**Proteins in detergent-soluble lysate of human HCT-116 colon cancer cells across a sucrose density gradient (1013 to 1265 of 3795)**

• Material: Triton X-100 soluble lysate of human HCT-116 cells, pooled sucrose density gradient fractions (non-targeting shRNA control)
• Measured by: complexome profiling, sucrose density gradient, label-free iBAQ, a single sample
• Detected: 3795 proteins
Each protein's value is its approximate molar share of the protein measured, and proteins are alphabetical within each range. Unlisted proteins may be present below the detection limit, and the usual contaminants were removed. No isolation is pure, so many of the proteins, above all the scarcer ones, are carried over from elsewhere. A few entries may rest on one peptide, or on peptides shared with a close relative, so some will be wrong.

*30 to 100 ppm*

| gene name | protein name |
| --- | --- |
| AARS1 | Alanine--tRNA ligase, cytoplasmic |
| ABCC2 | ATP-binding cassette sub-family C member 2 |
| ACADM | Medium-chain-specific acyl-CoA dehydrogenase, mitochondrial |
| ACADSB | Short/branched chain specific acyl-CoA dehydrogenase, mitochondrial |
| ADAM15 | Disintegrin and metalloproteinase domain-containing protein 15 |
| AFG3L2 | Mitochondrial inner membrane m-AAA protease component AFG3L2 |
| ALDH7A1 | Alpha-aminoadipic semialdehyde dehydrogenase |
| ALG2 | Alpha-1,3/1,6-mannosyltransferase ALG2 |
| ALG6 | Alpha-1,3-glucosyltransferase |
| ANXA11 | Annexin A11 |
| ASNS | Asparagine synthetase [glutamine-hydrolyzing] |
| ATP11A | Phospholipid-transporting ATPase |
| ATP11B | Phospholipid-transporting ATPase IF |
| ATP1A3 | Sodium/potassium-transporting ATPase subunit alpha |
| ATP6V1H | V-type proton ATPase subunit H |
| BDH1 | D-beta-hydroxybutyrate dehydrogenase, mitochondrial |
| BLVRA | Biliverdin reductase A |
| BRAT1 | Integrator complex assembly factor BRAT1 |
| BTAF1 | TATA-binding protein-associated factor 172 |
| C12orf75 | Chromosome 12 open reading frame 75 |
| C21orf33 | ES1 protein homolog, mitochondrial |
| CBX3 | Chromobox protein homolog 3 |
| CCT2 | T-complex protein 1 subunit beta |
| CD109 | CD109 antigen |
| CDCP1 | CUB domain-containing protein 1 |
| CEPT1 | Choline/ethanolaminephosphotransferase 1 |
| CFAP20 | Cilia- and flagella-associated protein 20 |
| CHRAC1 | Chromatin accessibility complex protein 1 |
| CKS1B | Cyclin-dependent kinases regulatory subunit |
| CLDND1 | Claudin domain-containing protein 1 |
| CLINT1 | Clathrin interactor 1 |
| CNDP2 | Cytosolic non-specific dipeptidase |
| CNP | 2',3'-cyclic-nucleotide 3'-phosphodiesterase |
| COG5 | Conserved oligomeric Golgi complex subunit 5 |
| COG6 | Conserved oligomeric Golgi complex subunit 6 |
| CPT2 | Carnitine O-palmitoyltransferase 2, mitochondrial |
| CRKL | Crk-like protein |
| CSNK2A1 | Casein kinase II subunit alpha |
| CTNNA1 | Catenin alpha-1 |
| CTNND1 | Catenin delta-1 |
| CTPS1 | CTP synthase 1 |
| CXADR | Coxsackievirus and adenovirus receptor |
| CYC1 | Cytochrome c1, heme protein, mitochondrial |
| DCBLD2 | Discoidin, CUB and LCCL domain-containing protein 2 |
| DECR1 | 2,4-dienoyl-CoA reductase [(3E)-enoyl-CoA-producing], mitochondrial |
| DHRS1 | Dehydrogenase/reductase SDR family member 1 |
| DIABLO | Diablo homolog, mitochondrial |
| DNAJA3 | DnaJ homolog subfamily A member 3, mitochondrial |
| DNPH1 | 2-deoxynucleoside 5-phosphate N-hydrolase 1 |
| DPY19L1 | Probable C-mannosyltransferase DPY19L1 |
| EBPL | Emopamil binding protein-like, isoform CRA_b |
| EDF1 | Endothelial differentiation-related factor 1 |
| EGFR | Epidermal growth factor receptor |
| EHD1 | EH domain-containing protein 1 |
| EHD4 | EH domain-containing protein 4 |
| EI24 | Etoposide-induced protein 2.4 homolog |
| EIF2S3 | Eukaryotic translation initiation factor 2 subunit 3 |
| EIF4A3 | Eukaryotic initiation factor 4A-III |
| EIF4G1 | Eukaryotic translation initiation factor 4 gamma 1 |
| ELOVL7 | Elongation of very long chain fatty acids protein 7 |
| EMC7 | Endoplasmic reticulum membrane protein complex subunit 7 |
| ERH | Enhancer of rudimentary homolog |
| FAM118B | Protein FAM118B |
| FAM177A1 | Protein FAM177A1 |
| FAM210A | Protein FAM210A |
| FAR1 | Fatty acyl-CoA reductase 1 |
| FDX1 | Adrenodoxin, mitochondrial |
| FEN1 | Flap endonuclease 1 |
| FH | Fumarate hydratase, mitochondrial |
| FUS | RNA-binding protein FUS |
| FXN | Frataxin, mitochondrial |
| GALE | UDP-glucose 4-epimerase |
| GALK1 | Galactokinase |
| GALNT2 | Polypeptide N-acetylgalactosaminyltransferase 2 |
| GAMT | Guanidinoacetate N-methyltransferase |
| GARS1 | Glycine--tRNA ligase |
| GBF1 | Golgi-specific brefeldin A-resistance guanine nucleotide exchange factor 1 |
| GFPT1 | Glutamine--fructose-6-phosphate aminotransferase [isomerizing] 1 |
| GGH | Gamma-glutamyl hydrolase |
| GLRX5 | Glutaredoxin-related protein 5, mitochondrial |
| GMPS | GMP synthase [glutamine-hydrolyzing] |
| GOLM1 | Golgi membrane protein 1 |
| GSDMD | Gasdermin domain containing 1, isoform CRA_d |
| GTF2F1 | General transcription factor IIF subunit 1 |
| H2AC20 | Histone H2A type 2-C |
| HIBADH | 3-hydroxyisobutyrate dehydrogenase, mitochondrial |
| HIBCH | 3-hydroxyisobutyryl-CoA hydrolase, mitochondrial |
| HIGD2A | HIG1 domain family member 2A, mitochondrial |
| HNRNPA1 | Heterogeneous nuclear ribonucleoprotein A1 |
| HYAL2 | Hyaluronidase-2 |
| ID1 | DNA-binding protein inhibitor ID-1 |
| IDH2 | Isocitrate dehydrogenase [NADP], mitochondrial |
| IL18 | Interleukin-18 |
| ILKAP | Integrin-linked kinase-associated serine/threonine phosphatase 2C |
| INF2 | Inverted formin-2 |
| IPO11 | Importin-11 |
| IPO8 | Importin-8 |
| IQGAP1 | Ras GTPase-activating-like protein IQGAP1 |
| ISOC1 | Isochorismatase domain-containing protein 1 |
| ITGA2 | Integrin alpha-2 |
| KDSR | 3-ketodihydrosphingosine reductase |
| KIAA2013 | Uncharacterized protein KIAA2013 |
| KIDINS220 | Kinase D-interacting substrate of 220 kDa |
| KITLG | Kit ligand |
| L2HGDH | L-2-hydroxyglutarate dehydrogenase, mitochondrial |
| LACTB2 | Endoribonuclease LACTB2 |
| LAP3 | Cytosol aminopeptidase |
| LDAF1 | Lipid droplet assembly factor 1 |
| LONP1 | Lon protease homolog, mitochondrial |
| LUC7L3 | Luc7-like protein 3 |
| LYPLA2 | Acyl-protein thioesterase 2 |
| MAOB | Amine oxidase [flavin-containing] B |
| MBNL1 | Muscleblind-like protein 1 |
| MCM2 | DNA replication licensing factor MCM2 |
| MCM3 | DNA replication licensing factor MCM3 |
| MCM4 | DNA replication licensing factor MCM4 |
| MELTF | Melanotransferrin |
| MESD | LRP chaperone MESD |
| MFF | Mitochondrial fission factor |
| MFSD10 | Major facilitator superfamily domain-containing protein 10 |
| MOGS | Mannosyl-oligosaccharide glucosidase |
| MRTO4 | mRNA turnover protein 4 homolog |
| MT-ND5 | NADH-ubiquinone oxidoreductase chain 5 |
| NARS1 | Asparagine--tRNA ligase, cytoplasmic |
| NCLN | Nicalin |
| NDUFA10 | NADH dehydrogenase [ubiquinone] 1 alpha subcomplex subunit 10, mitochondrial |
| NDUFAB1 | Acyl carrier protein, mitochondrial |
| NDUFB11 | NADH dehydrogenase [ubiquinone] 1 beta subcomplex subunit 11, mitochondrial |
| NDUFS7 | NADH dehydrogenase [ubiquinone] iron-sulfur protein 7, mitochondrial |
| NDUFV2 | NADH dehydrogenase [ubiquinone] flavoprotein 2, mitochondrial |
| NHERF1 | Na(+)/H(+) exchange regulatory cofactor NHE-RF1 |
| NIT2 | Omega-amidase NIT2 |
| NOMO1 | Nodal modulator 1 |
| NOSIP | Nitric oxide synthase-interacting protein |
| NPC1 | NPC intracellular cholesterol transporter 1 |
| NQO2 | Ribosyldihydronicotinamide dehydrogenase [quinone] |
| NUDC | Nuclear migration protein nudC |
| OGFOD3 | 2-oxoglutarate and iron-dependent oxygenase domain-containing protein 3 |
| OSBPL8 | Oxysterol-binding protein-related protein 8 |
| OTUB1 | Ubiquitin thioesterase OTUB1 |
| PAM16 | Mitochondrial import inner membrane translocase subunit TIM16 |
| PCYT1A | Choline-phosphate cytidylyltransferase A |
| PDS5A | Sister chromatid cohesion protein PDS5 homolog A |
| PEX14 | Peroxisomal membrane protein PEX14 |
| PGM1 | Phosphoglucomutase-1 |
| PGP | Glycerol-3-phosphate phosphatase |
| PIN1 | Peptidyl-prolyl cis-trans isomerase NIMA-interacting 1 |
| PISD | Phosphatidylserine decarboxylase proenzyme, mitochondrial |
| PLAUR | Urokinase plasminogen activator surface receptor |
| PLPBP | Pyridoxal phosphate homeostasis protein |
| PMPCA | Mitochondrial-processing peptidase subunit alpha |
| PNPO | Pyridoxine-5'-phosphate oxidase |
| PODXL | Podocalyxin |
| POLR2H | DNA-directed RNA polymerases I, II, and III subunit RPABC3 |
| POR | NADPH--cytochrome P450 reductase |
| PPP6C | Serine/threonine-protein phosphatase 6 catalytic subunit |
| PRKAR1A | cAMP-dependent protein kinase type I-alpha regulatory subunit |
| PRPSAP1 | Phosphoribosyl pyrophosphate synthase-associated protein 1 |
| PSAP | Prosaposin |
| PSMA1 | Proteasome endopeptidase complex |
| PSMA4 | Proteasome subunit alpha type |
| PSMA7 | Proteasome subunit alpha type-7 |
| PSMC1 | 26S proteasome regulatory subunit 4 |
| PSMC2 | 26S proteasome regulatory subunit 7 |
| PSMC4 | 26S proteasome regulatory subunit 6B |
| PSMG4 | Proteasome assembly chaperone 4 |
| PSPC1 | Paraspeckle component 1 |
| PSPH | Phosphoserine phosphatase |
| PTK7 | Inactive tyrosine-protein kinase 7 |
| PTP4A2 | Protein tyrosine phosphatase type IVA 2 |
| PUF60 | Poly(U)-binding-splicing factor PUF60 |
| PYGL | Glycogen phosphorylase, liver form |
| RAB13 | Ras-related protein Rab-13 |
| RAB29 | Ras-related protein Rab-7L1 |
| RAB5A | Ras-related protein Rab-5A |
| RALA | Ras-related protein Ral-A |
| RAP2C | Ras-related protein Rap-2c |
| RBBP7 | Histone-binding protein RBBP7 |
| RBM3 | RNA-binding protein 3 |
| RHEB | GTP-binding protein Rheb |
| RNF141 | RING finger protein 141 |
| RPA1 | Replication protein A 70 kDa DNA-binding subunit |
| RPE | Ribulose-phosphate 3-epimerase |
| RPL12 | Large ribosomal subunit protein uL11 |
| RPL14 | 60S ribosomal protein L14 |
| RPL18 | 60S ribosomal protein L18 |
| RPL27A | Large ribosomal subunit protein uL15 |
| RPL39P5 | Putative ribosomal protein eL39-like 5 |
| RPL6 | Large ribosomal subunit protein eL6 |
| RPL8 | Large ribosomal subunit protein uL2 |
| RPLP1 | Large ribosomal subunit protein P1 |
| RPS2 | Small ribosomal subunit protein uS5 |
| RPS26 | Small ribosomal subunit protein eS26 |
| RPS9 | 40S ribosomal protein S9 |
| SCARB1 | SCARB1 protein |
| SCRN1 | Secernin-1 |
| SDR39U1 | Epimerase family protein SDR39U1 |
| SEC22B | Vesicle-trafficking protein SEC22b |
| SELENOI | Ethanolaminephosphotransferase 1 |
| SERINC1 | Serine incorporator 1 |
| SERPINB9 | Serpin B9 |
| SFT2D2 | Vesicle transport protein |
| SGPL1 | Sphingosine-1-phosphate lyase 1 |
| SLC12A4 | Solute carrier family 12 member 4 |
| SLC19A1 | Reduced folate transporter |
| SLC25A15 | Mitochondrial ornithine transporter 1 |
| SLC25A24 | Mitochondrial adenyl nucleotide antiporter SLC25A24 |
| SLC25A32 | Solute carrier family 25 member 32 |
| SLC25A4 | ADP/ATP translocase 1 |
| SLC38A1 | Sodium-coupled neutral amino acid transporter 1 |
| SLC39A10 | Zinc transporter ZIP10 |
| SLC39A7 | Zinc transporter SLC39A7 |
| SMS | Spermine synthase |
| SPG21 | Maspardin |
| SPTLC1 | Serine palmitoyltransferase 1 |
| SPTLC2 | Serine palmitoyltransferase 2 |
| SQOR | Sulfide:quinone oxidoreductase, mitochondrial |
| SRI | Sorcin |
| SRPRA | Signal recognition particle receptor subunit alpha |
| SRSF11 | Serine/arginine-rich-splicing factor 11 |
| SSFA2 | Sperm-specific antigen 2 |
| STIP1 | Stress-induced-phosphoprotein 1 |
| TAX1BP3 | Tax1-binding protein 3 |
| TCIRG1 | V-type proton ATPase 116 kDa subunit a 3 |
| TIGAR | Fructose-2,6-bisphosphatase TIGAR |
| TIMM23 | Mitochondrial import inner membrane translocase subunit Tim23 |
| TLN1 | Talin-1 |
| TMEM11 | Transmembrane protein 11, mitochondrial |
| TMEM245 | Transmembrane protein 245 |
| TMEM35B | Transmembrane protein 35B |
| TMEM63B | Mechanosensitive cation channel TMEM63B |
| TMEM97 | Sigma intracellular receptor 2 |
| TNFRSF10A | Tumor necrosis factor receptor superfamily member 10A |
| TOR1AIP1 | Torsin-1A-interacting protein 1 |
| TPR | Nucleoprotein TPR |
| TSPO | Translocator protein |
| TUBB2B | Tubulin beta-2B chain |
| TXN2 | Thioredoxin, mitochondrial |
| TXNRD1 | Thioredoxin reductase 1, cytoplasmic |
| UBE2E3 | Ubiquitin-conjugating enzyme E2 E3 |
| UBLCP1 | Ubiquitin-like domain-containing CTD phosphatase 1 |
| UFD1 | Ubiquitin recognition factor in ER-associated degradation protein 1 |
| UNC93B1 | Protein unc-93 homolog B1 |
| UQCR10 | Cytochrome b-c1 complex subunit 9 |
| UQCRH | Cytochrome b-c1 complex subunit 6, mitochondrial |
| VCL | Vinculin |
| VMP1 | Vacuole membrane protein 1 |
| XPOT | Exportin-T |
| YBX1 | Y-box-binding protein 1 |
| YIPF2 | Protein YIPF |
| YIPF6 | Protein YIPF6 |
| ZDHHC20 | Palmitoyltransferase ZDHHC20 |
| ZNF706 | Zinc finger protein 706 |